Mytilus galloprovincialis MGAL_10B003200 (Small ribosomal subunit protein uS15)

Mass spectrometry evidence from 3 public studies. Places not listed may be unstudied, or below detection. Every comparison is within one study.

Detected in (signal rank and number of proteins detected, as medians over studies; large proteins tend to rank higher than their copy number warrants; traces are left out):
oocytes  no. 190 of 2700 (1 study)
gill  no. 300 of 3600 (1 study)
hemocytes  no. 240 of 1100 (1 study)